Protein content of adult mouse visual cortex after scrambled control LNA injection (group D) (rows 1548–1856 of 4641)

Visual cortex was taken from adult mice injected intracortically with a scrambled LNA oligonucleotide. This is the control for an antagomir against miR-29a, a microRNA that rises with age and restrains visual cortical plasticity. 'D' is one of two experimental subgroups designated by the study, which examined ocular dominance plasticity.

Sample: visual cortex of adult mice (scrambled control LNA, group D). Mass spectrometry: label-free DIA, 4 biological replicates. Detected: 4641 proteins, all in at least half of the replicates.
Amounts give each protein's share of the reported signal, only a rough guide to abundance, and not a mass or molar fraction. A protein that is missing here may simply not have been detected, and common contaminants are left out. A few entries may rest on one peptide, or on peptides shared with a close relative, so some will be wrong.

Psme3 [P61290] — 93 ppm
Mtcl3 [Q6NZL0] — 93 ppm
Impact [O55091] — 93 ppm
Cpne5 [Q8JZW4] — 93 ppm
Arl8b [Q9CQW2] — 93 ppm
Rpl29 [P47915] — 93 ppm
Mob4 [Q6PEB6] — 93 ppm
Gltp [Q9JL62] — 92 ppm
Crkl [P47941] — 92 ppm
Ppp2r5e [Q61151] — 92 ppm
Slc7a8 [Q9QXW9] — 92 ppm
Nif3l1 [Q9EQ80] — 92 ppm
Mecp2 [Q9Z2D6] — 92 ppm
Vars1 [Q9Z1Q9] — 92 ppm
Exoc4 [O35382] — 92 ppm
Tpp1 [O89023] — 92 ppm
Coro7 [Q9D2V7] — 92 ppm
Rheb [Q921J2] — 92 ppm
Exog [Q8C163] — 91 ppm
Scamp1 [Q8K021] — 91 ppm
Sf3b1 [Q99NB9] — 91 ppm
Rnmt [Q9D0L8] — 91 ppm
Rps27l [Q6ZWY3] — 91 ppm
Aimp1 [P31230] — 91 ppm
Cyp46a1 [Q9WVK8] — 91 ppm
Shank1 [D3YZU1] — 91 ppm
Smap2 [Q7TN29] — 91 ppm
Txn2 [P97493] — 90 ppm
Arfgap1 [Q9EPJ9] — 90 ppm
Kcnma1 [Q08460] — 90 ppm
Olfm1 [O88998] — 90 ppm
Mff [Q6PCP5] — 90 ppm
Faim2 [Q8K097] — 90 ppm
Dync1i2 [O88487] — 90 ppm
Actr1a [P61164] — 90 ppm
Cpe [Q00493] — 90 ppm
Lingo1 [Q9D1T0] — 90 ppm
Tbc1d24 [Q3UUG6] — 90 ppm
Rap1b [Q99JI6] — 90 ppm
Dhrs1 [Q99L04] — 90 ppm
Rbbp7 [Q60973] — 90 ppm
Eif4a3 [Q91VC3] — 90 ppm
Rpl10 [Q6ZWV3] — 90 ppm
Flad1 [Q8R123] — 89 ppm
Paics [Q9DCL9] — 89 ppm
Acadsb [Q9DBL1] — 89 ppm
Cars1 [Q9ER72] — 89 ppm
Prkar2a [P12367] — 89 ppm
Acsf2 [Q8VCW8] — 89 ppm
Blvrb [Q923D2] — 89 ppm
Snx2 [Q9CWK8] — 89 ppm
Ndel1 [Q9ERR1] — 89 ppm
Psmd9 [Q9CR00] — 89 ppm
Eif4b [Q8BGD9] — 89 ppm
Calb2 [Q08331] — 89 ppm
Twf1 [Q91YR1] — 89 ppm
Ociad2 [Q9D8W7] — 89 ppm
Snrpe [P62305] — 89 ppm
Pacsin2 [Q9WVE8] — 88 ppm
Fah [P35505] — 88 ppm
Psmd1 [Q3TXS7] — 88 ppm
Gclc [P97494] — 88 ppm
Fgg [Q8VCM7] — 88 ppm
Rab33b [O35963] — 88 ppm
Copz1 [P61924] — 88 ppm
Sult4a1 [P63046] — 88 ppm
Uba2 [Q9Z1F9] — 88 ppm
Erp44 [Q9D1Q6] — 88 ppm
Opa3 [Q505D7] — 88 ppm
Hspa1b/Hspa1a [P17879] — 88 ppm
Abhd16a [Q9Z1Q2] — 88 ppm
Ccsap [Q8QZT2] — 88 ppm
Csnk1g1 [Q8BTH8] — 87 ppm
Abhd6 [Q8R2Y0] — 87 ppm
Pitpnm3 [Q3UHE1] — 87 ppm
Acyp2 [P56375] — 87 ppm
Appl1 [Q8K3H0] — 87 ppm
Me3 [Q8BMF3] — 87 ppm
Nadk2 [Q8C5H8] — 87 ppm
Wdr47 [Q8CGF6] — 87 ppm
Pmm1 [O35621] — 87 ppm
Cul5 [Q9D5V5] — 86 ppm
Grk2 [Q99MK8] — 86 ppm
Clvs1 [Q9D4C9] — 86 ppm
Nt5c3a [Q9D020] — 86 ppm
Wasl [Q91YD9] — 86 ppm
Nlgn1 [Q99K10] — 86 ppm
Sacm1l [Q9EP69] — 86 ppm
Ptk2b [Q9QVP9] — 86 ppm
Csnk1a1 [Q8BK63] — 86 ppm
Gpx1 [P11352] — 85 ppm
Prkcd [P28867] — 85 ppm
Gng4 [P50153] — 85 ppm
Cd9 [P40240] — 85 ppm
Micu3 [Q9CTY5] — 85 ppm
Rnf40/Rnf20 [Q3U319] — 85 ppm
Rps15 [P62843] — 85 ppm
Brcc3 [P46737] — 85 ppm
Lsm8 [Q6ZWM4] — 85 ppm
Scrn3 [Q3TMH2] — 85 ppm
Gad2 [P48320] — 85 ppm
Fbxo41 [Q6NS60] — 85 ppm
Slc12a2 [P55012] — 85 ppm
Pnp [P23492] — 85 ppm
Gclm [O09172] — 85 ppm
Ptpn11 [P35235] — 85 ppm
Tprg1l [Q9DBS2] — 85 ppm
Cuta [Q9CQ89] — 84 ppm
Enah [Q03173] — 84 ppm
Aldh9a1 [Q9JLJ2] — 84 ppm
Snx3 [O70492] — 84 ppm
Mrps7 [Q80X85] — 84 ppm
Plxna4 [Q80UG2] — 84 ppm
Clic4 [Q9QYB1] — 84 ppm
Inpp4a [Q9EPW0] — 84 ppm
Man2c1 [Q91W89] — 84 ppm
Efr3b [Q6ZQ18] — 84 ppm
S100a13 [P97352] — 84 ppm
Strn3 [Q9ERG2] — 84 ppm
Lypla2 [Q9WTL7] — 84 ppm
Psmd8 [Q9CX56] — 84 ppm
Slc17a6 [Q8BLE7] — 84 ppm
Srrt [Q99MR6] — 84 ppm
Snx30 [Q8CE50] — 83 ppm
Lactb [Q9EP89] — 83 ppm
Ftl1 [P29391] — 83 ppm
Camk4 [P08414] — 83 ppm
Ppp1r1a [Q9ERT9] — 83 ppm
Fech [P22315] — 83 ppm
Eif3g [Q9Z1D1] — 83 ppm
Pdcd5 [P56812] — 83 ppm
Grin2a [P35436] — 83 ppm
Gstz1 [Q9WVL0] — 82 ppm
Setd7 [Q8VHL1] — 82 ppm
Sec14l2 [Q99J08] — 82 ppm
Sec23a [Q01405] — 82 ppm
Lman1 [Q9D0F3] — 82 ppm
Por [P37040] — 82 ppm
Clec2l [P0C7M9] — 82 ppm
Uggt1 [Q6P5E4] — 82 ppm
Serpinb6 [Q60854] — 82 ppm
Nudt16 [Q6P3D0] — 82 ppm
Fdps [Q920E5] — 82 ppm
Isyna1 [Q9JHU9] — 82 ppm
Txndc9 [Q9CQ79] — 81 ppm
Bag6 [Q9Z1R2] — 81 ppm
Rab3gap2 [Q8BMG7] — 81 ppm
Nup58 [Q8R332] — 81 ppm
Coq3 [Q8BMS4] — 81 ppm
Leo1 [Q5XJE5] — 81 ppm
Oga [Q9EQQ9] — 81 ppm
Dgke [Q9R1C6] — 81 ppm
Rab35 [Q6PHN9] — 81 ppm
Homer2 [Q9QWW1] — 81 ppm
Plcl2 [Q8K394] — 81 ppm
Ppp2r5c [Q60996] — 81 ppm
Aldh1a1 [P24549] — 81 ppm
Scn9a [Q62205] — 81 ppm
Safb [D3YXK2] — 81 ppm
Rrbp1 [Q99PL5] — 80 ppm
Pdk1 [Q8BFP9] — 80 ppm
Gad1 [P48318] — 80 ppm
Rlbp1 [Q9Z275] — 80 ppm
Itm2c [Q91VK4] — 80 ppm
Camk1 [Q91YS8] — 80 ppm
Rpl39 [P62892] — 80 ppm
Tbc1d17 [Q8BYH7] — 80 ppm
Asns [Q61024] — 80 ppm
Ca4 [Q64444] — 80 ppm
Atp6ap2 [Q9CYN9] — 80 ppm
Rabl6 [Q5U3K5] — 79 ppm
Coa3 [Q9D2R6] — 79 ppm
Prxl2b [Q9DB60] — 79 ppm
Cacna2d3 [Q9Z1L5] — 79 ppm
Gabrb3 [P63080] — 79 ppm
Timm50 [Q9D880] — 79 ppm
Timm8a1 [Q9WVA2] — 79 ppm
Nipsnap3b [Q9CQE1] — 79 ppm
Eif2s2 [Q99L45] — 79 ppm
Preb [Q9WUQ2] — 79 ppm
Wdr13 [Q91V09] — 79 ppm
Tmem126a [Q9D8Y1] — 79 ppm
Pakap [O54931] — 78 ppm
Chmp5 [Q9D7S9] — 78 ppm
Eif1ax [Q8BMJ3] — 78 ppm
Prmt8 [Q6PAK3] — 78 ppm
Scg2 [Q03517] — 78 ppm
Syt2 [P46097] — 78 ppm
Ppm1e [Q80TL0] — 78 ppm
Tbrg4 [Q91YM4] — 78 ppm
Cttnbp2 [B9EJA2] — 78 ppm
Kif21a [Q9QXL2] — 78 ppm
Slc6a9 [P28571] — 78 ppm
Cdip1 [Q9DB75] — 78 ppm
Nfs1 [Q9Z1J3] — 78 ppm
Phpt1 [Q9DAK9] — 78 ppm
Eif3e [P60229] — 78 ppm
Kalrn [A2CG49] — 78 ppm
Hspb1 [P14602] — 77 ppm
Aqp4 [P55088] — 77 ppm
Cops7a [Q9CZ04] — 77 ppm
Dock3 [Q8CIQ7] — 77 ppm
Stk24 [Q99KH8] — 77 ppm
Rab3b [Q9CZT8] — 77 ppm
Arcn1 [Q5XJY5] — 77 ppm
Cbr3 [Q8K354] — 77 ppm
Dlgap3 [Q6PFD5] — 77 ppm
Ppm1a [P49443] — 77 ppm
Cacybp [Q9CXW3] — 77 ppm
Vps52 [Q8C754] — 77 ppm
Mt-Cyb [P00158] — 77 ppm
Eri3 [Q8C460] — 76 ppm
Ipo7 [Q9EPL8] — 76 ppm
Aspa [Q8R3P0] — 76 ppm
Alyref [O08583] — 76 ppm
Tmem35a [Q9D328] — 76 ppm
Sh3glb1 [Q9JK48] — 76 ppm
Gabbr2 [Q80T41] — 76 ppm
Mtfr1l [Q9CWE0] — 76 ppm
Ly6h [Q9WUC3] — 76 ppm
Manf [Q9CXI5] — 76 ppm
Acsl1 [P41216] — 76 ppm
Fkbp3 [Q62446] — 76 ppm
Rps17 [P63276] — 75 ppm
Cit [P49025] — 75 ppm
Eloc [P83940] — 75 ppm
Gnpda1 [O88958] — 75 ppm
Etf1 [Q8BWY3] — 75 ppm
Pcdhga4 [Q91XY4] — 75 ppm
Ghitm [Q91VC9] — 75 ppm
Psph [Q99LS3] — 75 ppm
S1pr1 [O08530] — 74 ppm
Csnk1e [Q9JMK2] — 74 ppm
Idi1 [P58044] — 74 ppm
Tpm4 [Q6IRU2] — 74 ppm
Agpat3 [Q9D517] — 74 ppm
Psmd12 [Q9D8W5] — 74 ppm
Arsb [P50429] — 74 ppm
Tomm34 [Q9CYG7] — 74 ppm
Elavl4 [Q61701] — 74 ppm
Fga [E9PV24] — 74 ppm
Strap [Q9Z1Z2] — 74 ppm
Stam [P70297] — 74 ppm
Nf1 [Q04690] — 74 ppm
Nop56 [Q9D6Z1] — 74 ppm
Olfm2 [Q8BM13] — 73 ppm
Coasy [Q9DBL7] — 73 ppm
Acadm [P45952] — 73 ppm
Cntnap2 [Q9CPW0] — 73 ppm
Mras [O08989] — 73 ppm
Shroom2 [A2ALU4] — 73 ppm
Pgrmc2 [Q80UU9] — 73 ppm
Macroh2a2 [Q8CCK0] — 73 ppm
Cdh2 [P15116] — 73 ppm
Slc27a4 [Q91VE0] — 73 ppm
Prmt5 [Q8CIG8] — 73 ppm
Csde1 [Q91W50] — 73 ppm
Stxbp6 [Q8R3T5] — 73 ppm
Gspt1 [Q8R050] — 73 ppm
Ykt6 [Q9CQW1] — 73 ppm
Eif3c [Q8R1B4] — 73 ppm
Lrrc7 [Q80TE7] — 73 ppm
Cnpy2 [Q9QXT0] — 73 ppm
Sdc4 [O35988] — 73 ppm
Mtco1 [P00397] — 72 ppm
Grpel1 [Q99LP6] — 72 ppm
Me2 [Q99KE1] — 72 ppm
Strn4 [P58404] — 72 ppm
Cox7c [P17665] — 72 ppm
Atad1 [Q9D5T0] — 72 ppm
Ufd1 [P70362] — 72 ppm
Tmed9 [Q99KF1] — 72 ppm
Ccar2 [Q8VDP4] — 72 ppm
Astn1 [Q61137] — 72 ppm
Cntn2 [Q61330] — 72 ppm
Lamb2 [Q61292] — 72 ppm
Ubqln1 [Q8R317] — 72 ppm
Nol3 [Q9D1X0] — 72 ppm
Smarcad1 [Q04692] — 72 ppm
Dip2b [Q3UH60] — 72 ppm
Nova1 [Q9JKN6] — 72 ppm
Ctnnd2 [O35927] — 72 ppm
Map6d1 [Q14BB9] — 72 ppm
Dnttip2 [Q8R2M2] — 71 ppm
Calcoco1 [Q8CGU1] — 71 ppm
Tmem33 [Q9CR67] — 71 ppm
Ppfia2 [Q8BSS9] — 71 ppm
Reps2 [Q80XA6] — 71 ppm
Ndrg1 [Q62433] — 71 ppm
Arl15 [Q8BGR6] — 71 ppm
Sdhd [Q9CXV1] — 71 ppm
Rnf14 [Q9JI90] — 71 ppm
Uba3 [Q8C878] — 71 ppm
Ruvbl1 [P60122] — 71 ppm
Eif3a [P23116] — 71 ppm
Cmpk2 [Q3U5Q7] — 71 ppm
Hmgcl [P38060] — 71 ppm
Pdk3 [Q922H2] — 71 ppm
Eif3l [Q8QZY1] — 71 ppm
Astn2 [Q80Z10] — 71 ppm
Cpne4 [Q8BLR2] — 71 ppm
Ppp1r1b [Q60829] — 70 ppm
Rnf17 [Q99MV7] — 70 ppm
Synpr [Q8BGN8] — 70 ppm
Hycc2 [Q8C729] — 70 ppm
Mthfd1l [Q3V3R1] — 70 ppm
Spag9 [Q58A65] — 70 ppm
Dnaja3 [Q99M87] — 70 ppm
Ablim1 [Q8K4G5] — 70 ppm